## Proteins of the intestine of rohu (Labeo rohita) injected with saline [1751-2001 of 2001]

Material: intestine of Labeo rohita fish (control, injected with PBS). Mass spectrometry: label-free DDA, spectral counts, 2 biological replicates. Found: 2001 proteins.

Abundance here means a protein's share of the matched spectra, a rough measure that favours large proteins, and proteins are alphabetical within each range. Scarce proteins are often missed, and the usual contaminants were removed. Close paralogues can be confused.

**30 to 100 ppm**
  A0A498LFY8 – Growth factor receptor-bound 2-like protein
  A0A498LP55 – Guanine nucleotide-binding protein subunit gamma
  A0A498M7N4 – Superkiller viralicidic activity 2-like 2
  A0A498MD29 – ADP-ribosylation factor-binding GGA3-like isoform X2
  A0A498N769 – V-type proton ATPase subunit C
  EIF2C3 – Protein argonaute-3
  H4Q32_000959 – Cytochrome b5
  H4Q32_000965 – Glycine cleavage system H protein
  H4Q32_001006 – Importin-7
  H4Q32_001090 – calcium/calmodulin-dependent protein kinase
  H4Q32_001100 – Epidermal retinol dehydrogenase 2
  H4Q32_001272 – Ras GTPase-activating-like protein IQGAP1
  H4Q32_001405 – Uncharacterized protein
  H4Q32_001570 – Sorbitol dehydrogenase
  H4Q32_001622 – BED-type domain-containing protein
  H4Q32_001706 – ADP-ribosylation factor-like protein 2
  H4Q32_002545 – Keratin, type I cytoskeletal 18
  H4Q32_002855 – Transcription factor BTF3
  H4Q32_002886 – Kynurenine--oxoglutarate transaminase 1
  H4Q32_003210 – Serine/threonine-protein phosphatase PGAM5, mitochondrial
  H4Q32_003457 – DDRGK domain-containing protein 1
  H4Q32_003729 – Oxidoreductase
  H4Q32_004112 – Inositol-1-monophosphatase
  H4Q32_004548 – Elongation factor 1-delta
  H4Q32_004552 – Dolichyl-diphosphooligosaccharide--protein glycosyltransferase subunit DAD1
  H4Q32_004757 – Transportin-2
  H4Q32_005590 – Fibronectin
  H4Q32_006094 – NADH dehydrogenase [ubiquinone] iron-sulfur protein 5
  H4Q32_006388 – Solute carrier family 2, facilitated glucose transporter member 3
  H4Q32_006439 – Ubiquitin-associated protein 2
  H4Q32_007029 – DNA polymerase delta subunit 2
  H4Q32_007541 – Plasma protease C1 inhibitor
  H4Q32_008011 – pyridoxal kinase
  H4Q32_008156 – Poly [ADP-ribose] polymerase
  H4Q32_008594 – RNA helicase
  H4Q32_009036 – Peroxiredoxin-like 2A
  H4Q32_009337 – Dehydrogenase/reductase SDR family member 7
  H4Q32_010084 – Ras-related protein R-Ras
  H4Q32_010114 – PAT complex subunit CCDC47
  H4Q32_010833 – Ketohexokinase
  H4Q32_010878 – Fatty acid-binding protein, brain
  H4Q32_011653 – GTPase IMAP family member 4
  H4Q32_012136 – Serotransferrin
  H4Q32_012464 – Tubulin beta-6 chain
  H4Q32_013024 – Cleft lip and palate transmembrane 1
  H4Q32_013806 – Very-long-chain (3R)-3-hydroxyacyl-CoA dehydratase
  H4Q32_013868 – Transcriptional repressor CTCF
  H4Q32_014899 – ATP-dependent RNA helicase
  H4Q32_014956 – Splicing factor 3B subunit 6
  H4Q32_015014 – CAD protein
  H4Q32_015167 – Crooked neck-like protein 1
  H4Q32_015219 – Pyrroline-5-carboxylate reductase 3
  H4Q32_015407 – SCP2 domain-containing protein
  H4Q32_015623 – Proteasomal ubiquitin receptor ADRM1
  H4Q32_015710 – Membrane cofactor protein
  H4Q32_016104 – Utrophin
  H4Q32_016158 – PRA1 family protein
  H4Q32_016173 – Cellular nucleic acid-binding protein
  H4Q32_016304 – Serine/threonine-protein phosphatase 2A 55 kDa regulatory subunit B
  H4Q32_016579 – t-SNARE coiled-coil homology domain-containing protein
  H4Q32_016641 – TOM1-like protein 2
  H4Q32_016651 – Parvalbumin
  H4Q32_017136 – Fatty acid-binding protein 10-A, liver basic
  H4Q32_017345 – dolichyl-diphosphooligosaccharide--protein glycotransferase
  H4Q32_017355 – Eukaryotic translation initiation factor 3 subunit E-A
  H4Q32_017379 – 2,4-dienoyl-CoA reductase [(3E)-enoyl-CoA-producing], mitochondrial
  H4Q32_017551 – Protein transport protein Sec61 subunit beta
  H4Q32_017659 – Cell cycle progression protein 1
  H4Q32_018330 – Kunitz-type U19-barytoxin-Tl1a
  H4Q32_018436 – Interferon-induced GTP-binding protein Mx2
  H4Q32_019508 – proton-translocating NAD(P)(+) transhydrogenase
  H4Q32_019711 – Complex III subunit 9
  H4Q32_019813 – Vitelline membrane outer layer 1-like protein
  H4Q32_020028 – Calponin
  H4Q32_020165 – Acyl-coenzyme A thioesterase 9, mitochondrial
  H4Q32_020198 – Protein FAM162B
  H4Q32_020214 – Xin actin-binding repeat-containing protein 1
  H4Q32_020327 – Ubiquitin-like modifier-activating enzyme 5
  H4Q32_020564 – Gamma-soluble NSF attachment protein
  H4Q32_020846 – Rho guanine nucleotide exchange factor 6
  H4Q32_021151 – Uncharacterized protein
  H4Q32_021663 – CWF19-like protein 1
  H4Q32_021698 – Exocyst complex component Sec8
  H4Q32_021726 – Twinfilin-1
  H4Q32_021867 – ADP-ribosylation factor-like protein 1
  H4Q32_023700 – Puromycin-sensitive aminopeptidase
  H4Q32_023742 – Histone-binding protein RBBP7
  H4Q32_025714 – NACHT, LRR and PYD domains-containing protein 3
  H4Q32_025989 – Density-regulated protein
  H4Q32_026037 – Hyaluronan and proteoglycan link protein 1
  H4Q32_026490 – Myelin-oligodendrocyte glycoprotein
  H4Q32_028105 – Heterogeneous nuclear ribonucleoprotein C
  H4Q32_028164 – Dynactin subunit 1
  H4Q32_028456 – NACHT, LRR and PYD domains-containing protein 12
  H4Q32_028962 – Tyrosine-protein kinase-like otk
  H4Q32_030132 – Guanylate-binding protein 1
  H4Q32_030781 – ATPase family AAA domain-containing protein 3
  LONP1 – Lon protease homolog, mitochondrial
  MED11 – Mediator of RNA polymerase II transcription subunit 11
  ROHU_000270 – Basement membrane-specific heparan sulfate proteoglycan core-like protein
  ROHU_000626 – Gamma-interferon-inducible lysosomal thiol reductase
  ROHU_001241 – Meprin A subunit beta-like protein
  ROHU_001258 – E2 ubiquitin-conjugating enzyme
  ROHU_001341 – Minor histocompatibility antigen H13 isoform X2
  ROHU_001473 – Very-long-chain 3-oxoacyl-reductase-B-like protein
  ROHU_001793 – UPF0687 C20orf27-like protein
  ROHU_002711 – ATP synthase-coupling factor 6, mitochondrial
  ROHU_003781 – phenylalanine--tRNA ligase
  ROHU_004001 – small monomeric GTPase
  ROHU_004223 – Astrocytic phosphoprotein PEA-15
  ROHU_004314 – Cohesin subunit SA
  ROHU_004869 – Phospholipase
  ROHU_004965 – ABC-type xenobiotic transporter
  ROHU_004987 – Meckelin-like isoform X1
  ROHU_005225 – Monocarboxylate transporter 9-like protein
  ROHU_005373 – Rho-related GTP-binding
  ROHU_005689 – 4-aminobutyrate aminotransferase, mitochondrial
  ROHU_005740 – Beta-1-syntrophin
  ROHU_005811 – COP9 signalosome complex subunit 3
  ROHU_005849 – Uncharacterized protein
  ROHU_006046 – [tau protein] kinase
  ROHU_006213 – Dipeptidyl peptidase 1-like protein
  ROHU_006360 – Serine threonine-phosphatase 2A 65 kDa regulatory subunit A beta isoform
  ROHU_006372 – Alpha-2-macroglobulin-like protein
  ROHU_006714 – NIF3-like protein 1
  ROHU_006793 – Alpha-L-fucosidase
  ROHU_006900 – Peroxisomal 2,4-dienoyl-CoA reductase [(3E)-enoyl-CoA-producing]
  ROHU_006947 – Calpain-1 catalytic subunit
  ROHU_007413 – xanthine dehydrogenase
  ROHU_007433 – Caveolin
  ROHU_007506 – Beta-1,4-glucuronyltransferase 1
  ROHU_009356 – Prefoldin subunit 4
  ROHU_009802 – Lissencephaly-1-like protein
  ROHU_010475 – non-specific serine/threonine protein kinase
  ROHU_011220 – Interferon-inducible Gig1
  ROHU_011450 – NADPH:adrenodoxin mitochondrial
  ROHU_011496 – Transport Sec31A-like protein
  ROHU_011814 – SUMO-activating enzyme subunit 1
  ROHU_011933 – Large ribosomal subunit protein eL34
  ROHU_012122 – Phosphatidylinositol 3,4,5-trisphosphate 3-phosphatase TPTE2-like protein
  ROHU_012197 – Signal peptidase complex subunit 1
  ROHU_012419 – Interferon-induced 44-like protein
  ROHU_012425 – Monocarboxylate transporter 10
  ROHU_012689 – LRR and PYD domains-containing 3-like protein
  ROHU_012700 – Phosphatase 1 regulatory subunit 12B-like isoform X3
  ROHU_012868 – S-phase kinase-associated protein 1
  ROHU_013096 – Phosphatidylinositol 5-phosphate 4-kinase type-2 alpha
  ROHU_013242 – Ectonucleoside triphosphate diphosphohydrolase 8
  ROHU_014219 – Pyruvate mitochondrial-like protein
  ROHU_014464 – Phospholipase D3-like isoform X2
  ROHU_014572 – Valacyclovir hydrolase
  ROHU_014710 – Hydroxyacid-oxoacid transhydrogenase, mitochondrial
  ROHU_014843 – Protein mago nashi homolog
  ROHU_015292 – Transmembrane protein 200A-like
  ROHU_015358 – Heterogeneous nuclear ribonucleo L-like isoform X3
  ROHU_015721 – Dual specificity mitogen-activated protein kinase kinase 2
  ROHU_015836 – Guanine nucleotide-binding subunit alpha-13
  ROHU_016070 – Peptidyl-prolyl cis-trans isomerase
  ROHU_016272 – Fucolectin tachylectin-4 pentraxin-1 domain-containing protein
  ROHU_016365 – Translation initiation factor eIF2B subunit beta
  ROHU_016422 – 1-acyl-sn-glycerol-3-phosphate acyltransferase gamma-like isoform X1
  ROHU_016447 – Aminopeptidase NAALADL1
  ROHU_016542 – NADH dehydrogenase [ubiquinone] 1 alpha subcomplex subunit 11
  ROHU_017031 – Signal transducing adapter molecule 2
  ROHU_017194 – rhomboid protease
  ROHU_017441 – Cytosolic arginine sensor for mTORC1 subunit 1
  ROHU_017452 – Mitogen-activated protein kinase
  ROHU_017506 – Ran-specific GTPase-activating protein
  ROHU_017656 – Ubiquitin carboxyl-terminal hydrolase 39
  ROHU_017885 – NADH dehydrogenase [ubiquinone] 1 beta subcomplex subunit 6
  ROHU_018132 – Cytospin-A
  ROHU_018303 – small monomeric GTPase
  ROHU_018641 – Malic enzyme
  ROHU_018837 – Clathrin light chain
  ROHU_018943 – Dehydrogenase reductase SDR family member 13-like protein
  ROHU_018953 – Protein farnesyltransferase/geranylgeranyltransferase type-1 subunit alpha
  ROHU_019122 – Core histone macro-isoform X1
  ROHU_019302 – Dedicator of cytokinesis 2
  ROHU_019517 – DEP domain-containing mTOR-interacting isoform X1
  ROHU_019530 – Inosine-uridine preferring nucleoside hydrolase-like protein
  ROHU_019666 – Sorting nexin-7 isoform X1
  ROHU_019676 – ATP-binding cassette sub-family D member 3
  ROHU_019718 – 3-dehydrosphinganine reductase
  ROHU_019752 – Ubiquitin carboxyl-terminal hydrolase
  ROHU_019792 – Phenazine biosynthesis-like domain-containing
  ROHU_019801 – Isoaspartyl peptidase/L-asparaginase
  ROHU_019829 – Adenosine kinase
  ROHU_020365 – Rab GDP dissociation inhibitor
  ROHU_020961 – Laminin subunit gamma-3-like protein
  ROHU_021038 – Engulfment and cell motility 1 isoform X2
  ROHU_021479 – Sister chromatid cohesion PDS5-like protein
  ROHU_021535 – Poly(ADP-ribose) glycohydrolase-like protein
  ROHU_021908 – Epithelial cell adhesion molecule-like protein
  ROHU_022051 – Malonyl-CoA decarboxylase, mitochondrial
  ROHU_022433 – Lethal(2) giant larvae-like protein
  ROHU_023143 – ERO1 beta isoform X1
  ROHU_023344 – Endothelial differentiation-related factor 1-like protein
  ROHU_024155 – Myotubularin
  ROHU_024356 – Aminopeptidase
  ROHU_024716 – Carboxypeptidase
  ROHU_024879 – Cullin-9 isoform X1
  ROHU_025018 – Zinc transporter
  ROHU_025384 – Microtubule-associated s 1A 1B light chain
  ROHU_025445 – Exportin-7
  ROHU_025612 – Calumenin-A isoform X1
  ROHU_025658 – Hepatocyte growth factor-regulated tyrosine kinase substrate
  ROHU_025722 – Acidic mammalian chitinase
  ROHU_026348 – Translin-associated factor X-interacting 1-like protein
  ROHU_026349 – Enhancer of mRNA-decapping protein 4
  ROHU_026745 – N-acetylgalactosamine-6-sulfatase
  ROHU_026817 – mannosyl-oligosaccharide 1,3-1,6-alpha-mannosidase
  ROHU_027763 – All-trans-retinol 13,14-reductase
  ROHU_027987 – DnaJ homolog subfamily C member 8
  ROHU_028512 – Vesicle-associated membrane protein-associated protein A
  ROHU_028675 – Latexin-like isoform X2
  ROHU_028686 – Importin subunit alpha
  ROHU_029128 – ATP-dependent (S)-NAD(P)H-hydrate dehydratase
  ROHU_029499 – KH domain-containing, RNA-binding, signal transduction-associated protein 1
  ROHU_029599 – Luc7 3
  ROHU_029657 – Pleiotropic regulator 1
  ROHU_029733 – Alanyl-tRNA editing Aarsd1
  ROHU_029903 – Spermidine synthase
  ROHU_030050 – Neutral alpha-glucosidase C-like protein
  ROHU_030592 – Thioredoxin-related transmembrane protein 1
  ROHU_030688 – SURF1-like protein
  ROHU_030826 – arylesterase
  ROHU_031297 – Acyl-synthetase family member mitochondrial
  ROHU_031308 – Charged multivesicular body 2a
  ROHU_031598 – Mitotic checkpoint protein BUB3
  ROHU_031929 – Cytochrome P450 2B4-like isoform X1
  ROHU_032047 – Tumor necrosis factor alpha-induced 2-like protein
  ROHU_032486 – NADH dehydrogenase [ubiquinone] 1 beta subcomplex subunit 3
  ROHU_032633 – Arf-GAP with dual PH domain-containing 1 isoform X2
  ROHU_032743 – Amine sulfotransferase-like protein
  ROHU_033728 – Transport Sec24A-like protein
  ROHU_033820 – Cytosol aminopeptidase
  ROHU_034225 – Dehydrogenase/reductase SDR family member 11
  ROHU_034504 – Uncharacterized protein
  ROHU_034515 – catechol O-methyltransferase
  ROHU_035427 – Ribosome biogenesis protein BRX1 homolog
  ROHU_036028 – Uncharacterized protein
  ROHU_036038 – Golgi integral membrane 4-like protein
  ROHU_036109 – Target of Myb 1-like isoform X1
  ROHU_036163 – U4/U6 small nuclear ribonucleoprotein Prp31
  ROHU_036255 – Phosphatidylinositol 3,4,5-trisphosphate 3-phosphatase /dual-specificity phosphatase PTEN-like isoform X2
  ROHU_036459 – Phosphatidylserine synthase
  ROHU_036650 – THO complex subunit 2 isoform X2
  ROHU_036693 – Serine arginine-rich splicing factor 11
  ROHU_036726 – Dedicator of cytokinesis 7-like isoform X2
  ROHU_037128 – Kinesin-1 heavy chain
  ROHU_037268 – Desmoglein-2-like protein